Title: PF3D7_0111000 – Kinesin-8, putative, Plasmodium falciparum

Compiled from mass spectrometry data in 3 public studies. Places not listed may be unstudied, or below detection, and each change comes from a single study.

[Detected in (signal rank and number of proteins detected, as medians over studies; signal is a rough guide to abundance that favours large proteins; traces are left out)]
  stage V gametocytes: no. 770 of 2300 (1 study)
  cultured cells: no. 1300 of 4100 (1 study)
  gametocytes: no. 2400 of 4700 (1 study)

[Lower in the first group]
  Plasmodium falciparum IGP2 gametocytes in cultured human red blood cells; DPL deletion vs wild type, day 6: 3.4× (n=4)
  Plasmodium falciparum IGP2 gametocytes in cultured human red blood cells; DPL deletion vs wild type, day 9: 4.9× (n=4)
  Plasmodium falciparum IGP2 gametocytes in cultured human red blood cells; DPL deletion vs wild type, day 12: 6.4× (n=4)

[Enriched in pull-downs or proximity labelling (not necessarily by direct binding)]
  streptavidin pull-downs from Plasmodium falciparum 3D7-iGP stage III gametocytes grown in human erythrocytes; SPM3-BirA*-GFP pull-down vs parental control pull-down: 3.9× (n=3)